== 12S seed storage protein CRC (CRC), Arabidopsis thaliana ==

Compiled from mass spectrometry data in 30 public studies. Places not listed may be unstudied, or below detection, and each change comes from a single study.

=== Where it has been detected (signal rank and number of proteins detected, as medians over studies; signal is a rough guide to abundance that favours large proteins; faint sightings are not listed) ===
- seed; rank 1 of 1400 (3 studies)
- dry seed; rank 11 of 2800 (1 study)
- seedling; rank 94 of 4000 (13 studies, middle half 3 to 390)
- root; rank 1700 of 6600 (3 studies, 660 to 4900)
- whole plant; rank 1700 of 4600 (3 studies, 380 to 1800)
- shoot; rank 2100 of 5200 (4 studies, 300 to 2200)

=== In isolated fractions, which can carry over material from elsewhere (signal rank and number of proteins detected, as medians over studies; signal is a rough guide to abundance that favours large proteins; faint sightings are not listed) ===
- germinating seed, heat-stable proteome; rank 1 of 490 (1 study)
- seed, monosomes; rank 4 of 6300 (1 study)
- seed, heat-stable proteome; rank 1 of 250 (1 study)
- seedling, heat-stable proteome; rank 2 of 650 (1 study)
- seed, polysomes; rank 6 of 5300 (1 study)
- hypocotyl, membranes; rank 5 of 910 (1 study)
- hypocotyl, cytosol; rank 130 of 2900 (1 study)

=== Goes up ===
- Cvi-0 vs Col-0, imbibed seeds, monosomal fraction — seeds of Arabidopsis thaliana accession Cvi-0 vs seeds of Arabidopsis thaliana accession Col-0 — 3.9× (n=3)
- Cvi-0 vs Col-0, imbibed seeds, polysomal fraction — seeds of Arabidopsis thaliana accession Cvi-0 vs seeds of Arabidopsis thaliana accession Col-0 — 3.7× (n=3)
- rof1 rof2 double mutant vs wild type, both at 22 °C — rof1 rof2 double mutant Arabidopsis thaliana seedlings vs wild-type Arabidopsis thaliana seedlings — 2.4× (n=3)
- lon1-1 mutant vs wild type Col-0 — 8-day-old dark-grown seedlings of Arabidopsis thaliana — 2.2× (n=3)
- proUBQ10::sfGFP-MfnG (OMY-producing) vs wild type — shoots of 14-day-old Arabidopsis thaliana seedlings grown on MS Gelzan plates — 4.1× (n=3)

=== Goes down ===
- 48 h vs 26 h after imbibition — seeds of Arabidopsis thaliana Col-0 — 2.5× (n=3)
- 72 h vs 48 h after imbibition — seeds of Arabidopsis thaliana Col-0 — 2.5× (n=3)
- 24 h white light vs 0 h (etiolated) — whole seedlings of Arabidopsis thaliana Col-0 grown 3 days in the dark — 4.2× (n=3)
- 48 h white light vs 0 h (etiolated) — whole seedlings of Arabidopsis thaliana Col-0 grown 3 days in the dark — 4.3× (n=3)
- 72 h white light vs 0 h (etiolated) — whole seedlings of Arabidopsis thaliana Col-0 grown 3 days in the dark — 19× (n=3)
- 96 h white light vs 0 h (etiolated) — whole seedlings of Arabidopsis thaliana Col-0 grown 3 days in the dark — 9.8× (n=3)
- heterozygous uS10c deletion vs wild type — 3-day-old Arabidopsis thaliana seedlings — 4× (n=3)

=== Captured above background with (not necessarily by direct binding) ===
- RPT4b pull-down vs untagged Col-0 control, both without ATP — affinity purifications from Arabidopsis thaliana seedlings — 4.3× (n=3)
- TPLATE-GFP pull-down vs Col-0 control — anti-GFP pull-downs from 4-day-old Arabidopsis thaliana seedlings — 4.2× (n=3)
- TPLATE-SWM-GFP pull-down vs Col-0 control — anti-GFP pull-downs from 4-day-old Arabidopsis thaliana seedlings — 2.5× (n=3)
- RSB-TurboID pull-down vs YFP-TurboID control — streptavidin pull-downs from biotin-treated Arabidopsis thaliana seedlings expressing TurboID fusions — 2.2× (n=3)
- pri-miR159a stem-loop RNA pull-down vs empty beads — streptavidin bead pull-downs of nucleoplasmic extracts from aerial parts of 14-day-old Arabidopsis thaliana Col-0 plants — 4.7× (n=4)